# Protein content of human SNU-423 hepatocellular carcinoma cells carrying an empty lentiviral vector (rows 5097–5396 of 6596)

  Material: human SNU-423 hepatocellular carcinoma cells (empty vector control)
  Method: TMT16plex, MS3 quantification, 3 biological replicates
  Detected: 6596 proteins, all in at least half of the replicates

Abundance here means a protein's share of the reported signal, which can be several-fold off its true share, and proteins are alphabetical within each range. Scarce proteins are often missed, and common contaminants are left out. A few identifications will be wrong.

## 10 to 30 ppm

| gene | accession | description |
| --- | --- | --- |
| ABI2 | Q9NYB9 | Abl interactor 2 |
| ABL2 | P42684 | Tyrosine-protein kinase ABL2 |
| ACTR5 | Q9H9F9 | Actin-related protein 5 |
| ACTR6 | Q9GZN1 | Actin-related protein 6 |
| ADAM15 | Q13444 | Disintegrin and metalloproteinase domain-containing protein 15 |
| AGAP1 | Q9UPQ3 | Arf-GAP with GTPase, ANK repeat and PH domain-containing protein 1 |
| ALKBH3 | Q96Q83 | Alpha-ketoglutarate-dependent dioxygenase alkB homolog 3 |
| ALKBH7 | Q9BT30 | Alpha-ketoglutarate-dependent dioxygenase alkB homolog 7, mitochondrial |
| AMFR | Q9UKV5 | E3 ubiquitin-protein ligase AMFR |
| AMT | P48728 | Aminomethyltransferase, mitochondrial |
| AP5Z1 | O43299 | AP-5 complex subunit zeta-1 |
| APBB1 | O00213 | Amyloid beta precursor protein binding family B member 1 |
| ARB2A | Q8WUF8 | Cotranscriptional regulator ARB2A |
| ARHGEF10 | O15013 | Rho guanine nucleotide exchange factor 10 |
| ARL15 | Q9NXU5 | ADP-ribosylation factor-like protein 15 |
| ARRB2 | P32121 | Beta-arrestin-2 |
| ASB1 | Q9Y576 | Ankyrin repeat and SOCS box protein 1 |
| ASCC1 | Q8N9N2 | Activating signal cointegrator 1 complex subunit 1 |
| ASF1A | Q9Y294 | Histone chaperone ASF1A |
| ASF1B | Q9NVP2 | Histone chaperone ASF1B |
| ATF7IP | Q6VMQ6 | Activating transcription factor 7-interacting protein 1 |
| ATPAF1 | Q5TC12 | ATP synthase mitochondrial F1 complex assembly factor 1 |
| B4GALT7 | Q9UBV7 | Beta-1,4-galactosyltransferase 7 |
| BCLAF3 | A2AJT9 | BCLAF1 and THRAP3 family member 3 |
| BCR | P11274 | Breakpoint cluster region protein |
| BDH2 | Q9BUT1 | Dehydrogenase/reductase SDR family member 6 |
| BLOC1S4 | Q9NUP1 | Biogenesis of lysosome-related organelles complex 1 subunit 4 |
| C11orf54 | Q9H0W9 | Ester hydrolase C11orf54 |
| CASP3 | P42574 | Caspase-3 |
| CCDC102A | Q96A19 | Coiled-coil domain-containing protein 102A |
| CCDC117 | Q8IWD4 | Coiled-coil domain-containing protein 117 |
| CCDC90B | Q9GZT6 | Coiled-coil domain-containing protein 90B, mitochondrial |
| CCNA2 | P20248 | Cyclin-A2 |
| CD99L2 | Q8TCZ2 | CD99 antigen-like protein 2 |
| CDC25C | P30307 | M-phase inducer phosphatase 3 |
| CDIPT | O14735 | CDP-diacylglycerol--inositol 3-phosphatidyltransferase |
| CDK16 | Q00536 | Cyclin-dependent kinase 16 |
| CDR2 | Q01850 | Cerebellar degeneration-related protein 2 |
| CENPB | P07199 | Major centromere autoantigen B |
| CENPT | Q96BT3 | Centromere protein T |
| CEP350 | Q5VT06 | Centrosome-associated protein 350 |
| CEPT1 | Q9Y6K0 | Choline/ethanolaminephosphotransferase 1 |
| CERS2 | Q96G23 | Ceramide synthase 2 |
| CETN3 | O15182 | Centrin-3 |
| CFAP298 | P57076 | Cilia- and flagella-associated protein 298 |
| CHD3 | Q12873 | Chromodomain-helicase-DNA-binding protein 3 |
| CHEK1 | O14757 | Serine/threonine-protein kinase Chk1 |
| CHKA | P35790 | Choline kinase alpha |
| CHPF | Q8IZ52 | Chondroitin sulfate synthase 2 |
| CIAO3 | Q9H6Q4 | Cytosolic iron-sulfur assembly component 3 |
| CIZ1 | Q9ULV3 | Cip1-interacting zinc finger protein |
| CLK3 | P49761 | Dual specificity protein kinase CLK3 |
| CLMP | Q9H6B4 | CXADR-like membrane protein |
| CNOT4 | O95628 | CCR4-NOT transcription complex subunit 4 |
| COMMD1 | Q8N668 | COMM domain-containing protein 1 |
| CRELD1 | Q96HD1 | Protein disulfide isomerase CRELD1 |
| CRIP2 | P52943 | Cysteine-rich protein 2 |
| CTIF | O43310 | CBP80/20-dependent translation initiation factor |
| CUTC | Q9NTM9 | Copper homeostasis protein cutC homolog |
| DDX19B | Q9UMR2 | ATP-dependent RNA helicase DDX19B |
| DDX43 | Q9NXZ2 | Probable ATP-dependent RNA helicase DDX43 |
| DERPC | P0CG12 | Decreased expression in renal and prostate cancer protein |
| DKK1 | O94907 | Dickkopf-related protein 1 |
| DLG3 | Q92796 | Disks large homolog 3 |
| DPH1 | Q9BZG8 | 2-(3-amino-3-carboxypropyl)histidine synthase subunit 1 |
| DUS2 | Q9NX74 | tRNA-dihydrouridine(20) synthase [NAD(P)+]-like |
| DVL3 | Q92997 | Segment polarity protein dishevelled homolog DVL-3 |
| DYNLL1 | P63167 | Dynein light chain 1, cytoplasmic |
| EEF2K | O00418 | Eukaryotic elongation factor 2 kinase |
| EMC9 | Q9Y3B6 | ER membrane protein complex subunit 9 |
| ERI3 | O43414 | ERI1 exoribonuclease 3 |
| ESRP2 | Q9H6T0 | Epithelial splicing regulatory protein 2 |
| EXT2 | Q93063 | Exostosin-2 |
| FADD | Q13158 | FAS-associated death domain protein |
| FBXW8 | Q8N3Y1 | F-box/WD repeat-containing protein 8 |
| FLRT3 | Q9NZU0 | Leucine-rich repeat transmembrane protein FLRT3 |
| FOSL2 | P15408 | Fos-related antigen 2 |
| FOXP1 | Q9H334 | Forkhead box protein P1 |
| FRMD6 | Q96NE9 | FERM domain-containing protein 6 |
| GABPB1 | Q06547 | GA-binding protein subunit beta-1 |
| GALT | P07902 | Galactose-1-phosphate uridylyltransferase |
| GATA4 | P43694 | Transcription factor GATA-4 |
| GATD1 | Q8NB37 | Glutamine amidotransferase-like class 1 domain-containing protein 1 |
| GCA | P28676 | Grancalcin |
| GEMIN8 | Q9NWZ8 | Gem-associated protein 8 |
| GHDC | Q8N2G8 | GH3 domain-containing protein |
| GMNN | O75496 | Geminin |
| GNAO1 | P09471 | Guanine nucleotide-binding protein G(o) subunit alpha |
| GOLM2 | Q6P4E1 | Protein GOLM2 |
| GPAT4 | Q86UL3 | Glycerol-3-phosphate acyltransferase 4 |
| GPC4 | O75487 | Glypican-4 |
| GRK2 | P25098 | Beta-adrenergic receptor kinase 1 |
| GSE1 | Q14687 | Genetic suppressor element 1 |
| HAUS7 | Q99871 | HAUS augmin-like complex subunit 7 |
| HMGN5 | P82970 | High mobility group nucleosome-binding domain-containing protein 5 |
| HMGXB4 | Q9UGU5 | HMG domain-containing protein 4 |
| IER3IP1 | Q9Y5U9 | Immediate early response 3-interacting protein 1 |
| IFT122 | Q9HBG6 | Intraflagellar transport protein 122 homolog |
| IFT22 | Q9H7X7 | Intraflagellar transport protein 22 homolog |
| IGSF8 | Q969P0 | Immunoglobulin superfamily member 8 |
| INPP5F | Q9Y2H2 | Phosphatidylinositide phosphatase SAC2 |
| IRAK4 | Q9NWZ3 | Interleukin-1 receptor-associated kinase 4 |
| ISOC2 | Q96AB3 | Isochorismatase domain-containing protein 2 |
| KDM4B | O94953 | Lysine-specific demethylase 4B |
| KIAA0319L | Q8IZA0 | Dyslexia-associated protein KIAA0319-like protein |
| KTI12 | Q96EK9 | Protein KTI12 homolog |
| L3MBTL2 | Q969R5 | Lethal(3)malignant brain tumor-like protein 2 |
| LAMTOR2 | Q9Y2Q5 | Ragulator complex protein LAMTOR2 |
| LENG8 | Q96PV6 | Leukocyte receptor cluster member 8 |
| LGALSL | Q3ZCW2 | Galectin-related protein |
| MALSU1 | Q96EH3 | Mitochondrial assembly of ribosomal large subunit protein 1 |
| MAPK8 | P45983 | Mitogen-activated protein kinase 8 |
| MAPRE3 | Q9UPY8 | Microtubule-associated protein RP/EB family member 3 |
| MBIP | Q9NS73 | MAP3K12-binding inhibitory protein 1 |
| MBTPS2 | O43462 | Membrane-bound transcription factor site-2 protease |
| MEAK7 | Q6P9B6 | MTOR-associated protein MEAK7 |
| MED22 | Q15528 | Mediator of RNA polymerase II transcription subunit 22 |
| MEF2D | Q14814 | Myocyte-specific enhancer factor 2D |
| METTL15 | A6NJ78 | 12S rRNA N(4)-cytidine methyltransferase METTL15 |
| METTL9 | Q9H1A3 | Protein-L-histidine N-pros-methyltransferase |
| MFN1 | Q8IWA4 | Mitofusin-1 |
| MGMT | P16455 | Methylated-DNA--protein-cysteine methyltransferase |
| MRRF | Q96E11 | Ribosome-recycling factor, mitochondrial |
| MRTFA | Q969V6 | Myocardin-related transcription factor A |
| MSI2 | Q96DH6 | RNA-binding protein Musashi homolog 2 |
| MT1E | P04732 | Metallothionein-1E |
| MTA3 | Q9BTC8 | Metastasis-associated protein MTA3 |
| MTARC1 | Q5VT66 | Mitochondrial amidoxime-reducing component 1 |
| MTFR1L | Q9H019 | Mitochondrial fission regulator 1-like |
| MTM1 | Q13496 | Myotubularin |
| MTMR10 | Q9NXD2 | Myotubularin-related protein 10 |
| MTMR2 | Q13614 | Phosphatidylinositol-3,5-bisphosphate 3-phosphatase MTMR2 |
| NAA20 | P61599 | N-alpha-acetyltransferase 20 |
| NARF | Q9UHQ1 | Nuclear prelamin A recognition factor |
| NAT8L | Q8N9F0 | N-acetylaspartate synthetase |
| NCOA2 | Q15596 | Nuclear receptor coactivator 2 |
| NDUFA12 | Q9UI09 | NADH dehydrogenase [ubiquinone] 1 alpha subcomplex subunit 12 |
| NDUFA6 | P56556 | NADH dehydrogenase [ubiquinone] 1 alpha subcomplex subunit 6 |
| NDUFS4 | O43181 | NADH dehydrogenase [ubiquinone] iron-sulfur protein 4, mitochondrial |
| NEPRO | Q6NW34 | Nucleolus and neural progenitor protein |
| NFKBIB | Q15653 | NF-kappa-B inhibitor beta |
| NLRX1 | Q86UT6 | NLR family member X1 |
| NOPCHAP1 | Q8N5I9 | NOP protein chaperone 1 |
| NPEPL1 | Q8NDH3 | Probable aminopeptidase NPEPL1 |
| NRAS | P01111 | GTPase NRas |
| NRDE2 | Q9H7Z3 | Nuclear exosome regulator NRDE2 |
| NSD3 | Q9BZ95 | Histone-lysine N-methyltransferase NSD3 |
| ORC6 | Q9Y5N6 | Origin recognition complex subunit 6 |
| ORMDL2 | Q53FV1 | ORM1-like protein 2 |
| OXSM | Q9NWU1 | 3-oxoacyl-[acyl-carrier-protein] synthase, mitochondrial |
| PAFAH2 | Q99487 | Platelet-activating factor acetylhydrolase 2, cytoplasmic |
| PDCL | Q13371 | Phosducin-like protein |
| PDRG1 | Q9NUG6 | p53 and DNA damage-regulated protein 1 |
| PGS1 | Q32NB8 | CDP-diacylglycerol--glycerol-3-phosphate 3-phosphatidyltransferase, mitochondrial |
| PHC3 | Q8NDX5 | Polyhomeotic-like protein 3 |
| PHKA1 | P46020 | Phosphorylase b kinase regulatory subunit alpha, skeletal muscle isoform |
| PIBF1 | Q8WXW3 | Progesterone-induced-blocking factor 1 |
| PIKFYVE | Q9Y2I7 | 1-phosphatidylinositol 3-phosphate 5-kinase |
| PIP5K1A | Q99755 | Phosphatidylinositol 4-phosphate 5-kinase type-1 alpha |
| PLA2G12B | Q9BX93 | Group XIIB secretory phospholipase A2-like protein |
| POLR1D | P0DPB6 | DNA-directed RNA polymerases I and III subunit RPAC2 |
| POLR3F | Q9H1D9 | DNA-directed RNA polymerase III subunit RPC6 |
| POMGNT1 | Q8WZA1 | Protein O-linked-mannose beta-1,2-N-acetylglucosaminyltransferase 1 |
| POMT2 | Q9UKY4 | Protein O-mannosyl-transferase 2 |
| POP7 | O75817 | Ribonuclease P protein subunit p20 |
| PPM1H | Q9ULR3 | Protein phosphatase 1H |
| PPP1R12C | Q9BZL4 | Protein phosphatase 1 regulatory subunit 12C |
| PPP1R37 | O75864 | Protein phosphatase 1 regulatory subunit 37 |
| PRAF2 | O60831 | PRA1 family protein 2 |
| PRKACB | P22694 | cAMP-dependent protein kinase catalytic subunit beta |
| PRMT7 | Q9NVM4 | Protein arginine N-methyltransferase 7 |
| PRNP | P04156 | Major prion protein |
| PRUNE1 | Q86TP1 | Exopolyphosphatase PRUNE1 |
| PTAR1 | Q7Z6K3 | Protein prenyltransferase alpha subunit repeat-containing protein 1 |
| PTDSS1 | P48651 | Phosphatidylserine synthase 1 |
| RAB29 | O14966 | Ras-related protein Rab-7L1 |
| RAB43 | Q86YS6 | Ras-related protein Rab-43 |
| RABGAP1L | Q5R372 | Rab GTPase-activating protein 1-like |
| RAMAC | Q9BTL3 | RNA guanine-N7 methyltransferase activating subunit |
| RANBP10 | Q6VN20 | Ran-binding protein 10 |
| RAP2A | P10114 | Ras-related protein Rap-2a |
| RBL1 | P28749 | Retinoblastoma-like protein 1 |
| RBP1 | P09455 | Retinol-binding protein 1 |
| REEP6 | Q96HR9 | Receptor expression-enhancing protein 6 |
| RETREG2 | Q8NC44 | Reticulophagy regulator 2 |
| RFT1 | Q96AA3 | Man(5)GlcNAc(2)-PP-dolichol translocation protein RFT1 |
| RNASEH2B | Q5TBB1 | Ribonuclease H2 subunit B |
| RPL26 | P61254 | Large ribosomal subunit protein uL24 |
| RPS4Y1 | P22090 | Small ribosomal subunit protein eS4, Y isoform 1 |
| RPUSD4 | Q96CM3 | Pseudouridylate synthase RPUSD4, mitochondrial |
| RSRC2 | Q7L4I2 | Arginine/serine-rich coiled-coil protein 2 |
| RWDD1 | Q9H446 | RWD domain-containing protein 1 |
| RWDD4 | Q6NW29 | RWD domain-containing protein 4 |
| SAR1B | Q9Y6B6 | Small COPII coat GTPase SAR1B |
| SCRN2 | Q96FV2 | Secernin-2 |
| SDC2 | P34741 | Syndecan-2 |
| SDHAF2 | Q9NX18 | Succinate dehydrogenase assembly factor 2, mitochondrial |
| SENP1 | Q9P0U3 | Sentrin-specific protease 1 |
| SERINC3 | Q13530 | Serine incorporator 3 |
| SFR1 | Q86XK3 | Swi5-dependent recombination DNA repair protein 1 homolog |
| SFT2D3 | Q587I9 | Vesicle transport protein SFT2C |
| SH3BGRL2 | Q9UJC5 | SH3 domain-binding glutamic acid-rich-like protein 2 |
| SIKE1 | Q9BRV8 | Suppressor of IKBKE 1 |
| SIL1 | Q9H173 | Nucleotide exchange factor SIL1 |
| SKA2 | Q8WVK7 | Spindle and kinetochore-associated protein 2 |
| SLC17A5 | Q9NRA2 | Sialin |
| SLC25A16 | P16260 | Solute carrier family 25 member 16 |
| SLC30A5 | Q8TAD4 | Proton-coupled zinc antiporter SLC30A5 |
| SLC39A14 | Q15043 | Metal cation symporter ZIP14 |
| SOX9 | P48436 | Transcription factor SOX-9 |
| SP2 | Q02086 | Transcription factor Sp2 |
| SPEN | Q96T58 | Msx2-interacting protein |
| SPG7 | Q9UQ90 | Mitochondrial inner membrane m-AAA protease component paraplegin |
| SPTY2D1 | Q68D10 | Protein SPT2 homolog |
| SRD5A3 | Q9H8P0 | Polyprenal reductase |
| STK25 | O00506 | Serine/threonine-protein kinase 25 |
| SYDE1 | Q6ZW31 | Rho GTPase-activating protein SYDE1 |
| TERF2 | Q15554 | Telomeric repeat-binding factor 2 |
| TIMELESS | Q9UNS1 | Protein timeless homolog |
| TIMP2 | P16035 | Metalloproteinase inhibitor 2 |
| TLK1 | Q9UKI8 | Serine/threonine-protein kinase tousled-like 1 |
| TMBIM1 | Q969X1 | Protein lifeguard 3 |
| TMEM237 | Q96Q45 | Transmembrane protein 237 |
| TOMM40L | Q969M1 | Mitochondrial import receptor subunit TOM40B |
| TPRKB | Q9Y3C4 | EKC/KEOPS complex subunit TPRKB |
| TRIM11 | Q96F44 | E3 ubiquitin-protein ligase TRIM11 |
| TRUB2 | O95900 | Pseudouridylate synthase TRUB2, mitochondrial |
| TSC22D4 | Q9Y3Q8 | TSC22 domain family protein 4 |
| TTC17 | Q96AE7 | Tetratricopeptide repeat protein 17 |
| TUT4 | Q5TAX3 | Terminal uridylyltransferase 4 |
| UXT | Q9UBK9 | Protein UXT |
| VKORC1L1 | Q8N0U8 | Vitamin K epoxide reductase complex subunit 1-like protein 1 |
| VPS8 | Q8N3P4 | Vacuolar protein sorting-associated protein 8 homolog |
| WDR76 | Q9H967 | WD repeat-containing protein 76 |
| WDSUB1 | Q8N9V3 | WD repeat, SAM and U-box domain-containing protein 1 |
| YIF1A | O95070 | Protein YIF1A |
| YIPF6 | Q96EC8 | Protein YIPF6 |
| ZCCHC17 | Q9NP64 | Zinc finger CCHC domain-containing protein 17 |
| ZNF148 | Q9UQR1 | Zinc finger protein 148 |
| ZNF512B | Q96KM6 | Zinc finger protein 512B |
| ZNF516 | Q92618 | Zinc finger protein 516 |
| ZNF609 | O15014 | Zinc finger protein 609 |
| ZNG1A | Q9BRT8 | Zinc-regulated GTPase metalloprotein activator 1A |

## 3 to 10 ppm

| gene | accession | description |
| --- | --- | --- |
| AGPAT1 | Q99943 | 1-acyl-sn-glycerol-3-phosphate acyltransferase alpha |
| AHCYL2 | Q96HN2 | Adenosylhomocysteinase 3 |
| AP1G2 | O75843 | AP-1 complex subunit gamma-like 2 |
| C19orf25 | Q9UFG5 | UPF0449 protein C19orf25 |
| CCDC85B | Q15834 | Coiled-coil domain-containing protein 85B |
| CCDC85C | A6NKD9 | Coiled-coil domain-containing protein 85C |
| CCM2 | Q9BSQ5 | Cerebral cavernous malformations 2 protein |
| CDCA5 | Q96FF9 | Sororin |
| CDS2 | O95674 | Phosphatidate cytidylyltransferase 2 |
| CHML | P26374 | Rab proteins geranylgeranyltransferase component A 2 |
| CHMP6 | Q96FZ7 | Charged multivesicular body protein 6 |
| DHX32 | Q7L7V1 | Putative pre-mRNA-splicing factor ATP-dependent RNA helicase DHX32 |
| DMAC2L | Q99766 | ATP synthase subunit s, mitochondrial |
| DPP7 | Q9UHL4 | Dipeptidyl peptidase 2 |
| DUSP23 | Q9BVJ7 | Dual specificity protein phosphatase 23 |
| EDEM2 | Q9BV94 | ER degradation-enhancing alpha-mannosidase-like protein 2 |
| FOXP4 | Q8IVH2 | Forkhead box protein P4 |
| FRMD4A | Q9P2Q2 | FERM domain-containing protein 4A |
| GPR108 | Q9NPR9 | Protein GPR108 |
| HSP90AA4P | Q58FG1 | Putative heat shock protein HSP 90-alpha A4 |
| LIAS | O43766 | Lipoyl synthase, mitochondrial |
| LRCH4 | O75427 | Leucine-rich repeat and calponin homology domain-containing protein 4 |
| LSM3 | P62310 | U6 snRNA-associated Sm-like protein LSm3 |
| LTBR | P36941 | Tumor necrosis factor receptor superfamily member 3 |
| MAU2 | Q9Y6X3 | MAU2 chromatid cohesion factor homolog |
| MED13 | Q9UHV7 | Mediator of RNA polymerase II transcription subunit 13 |
| MICB | Q29980 | MHC class I polypeptide-related sequence B |
| MMADHC | Q9H3L0 | Cobalamin trafficking protein CblD |
| MOB2 | Q70IA6 | MOB kinase activator 2 |
| NOP53 | Q9NZM5 | Ribosome biogenesis protein NOP53 |
| NRF1 | Q16656 | Nuclear respiratory factor 1 |
| NUMBL | Q9Y6R0 | Numb-like protein |
| PAM16 | Q9Y3D7 | Mitochondrial import inner membrane translocase subunit TIM16 |
| PGGHG | Q32M88 | Protein-glucosylgalactosylhydroxylysine glucosidase |
| PINX1 | Q96BK5 | PIN2/TERF1-interacting telomerase inhibitor 1 |
| POLR3D | P05423 | DNA-directed RNA polymerase III subunit RPC4 |
| PPIC | P45877 | Peptidyl-prolyl cis-trans isomerase C |
| PPP1R14B | Q96C90 | Protein phosphatase 1 regulatory subunit 14B |
| PTP4A1 | Q93096 | Protein tyrosine phosphatase type IVA 1 |
| RHPN2 | Q8IUC4 | Rhophilin-2 |
| RIGI | O95786 | Antiviral innate immune response receptor RIG-I |
| SIK2 | Q9H0K1 | Serine/threonine-protein kinase SIK2 |
| SPRYD7 | Q5W111 | SPRY domain-containing protein 7 |
| TNRC6A | Q8NDV7 | Trinucleotide repeat-containing gene 6A protein |
| TPST2 | O60704 | Protein-tyrosine sulfotransferase 2 |
| TRIM32 | Q13049 | E3 ubiquitin-protein ligase TRIM32 |
| TRIM4 | Q9C037 | E3 ubiquitin-protein ligase TRIM4 |
| TSPAN15 | O95858 | Tetraspanin-15 |
| UBE2E2 | Q96LR5 | Ubiquitin-conjugating enzyme E2 E2 |
| UBL7 | Q96S82 | Ubiquitin-like protein 7 |
| UBR3 | Q6ZT12 | E3 ubiquitin-protein ligase UBR3 |
| VAMP2 | P63027 | Vesicle-associated membrane protein 2 |
| VEZT | Q9HBM0 | Vezatin |
| ZFAND1 | Q8TCF1 | AN1-type zinc finger protein 1 |
| ZHX3 | Q9H4I2 | Zinc fingers and homeoboxes protein 3 |
| ZNF84 | P51523 | Zinc finger protein 84 |
| ZYG11B | Q9C0D3 | Protein zyg-11 homolog B |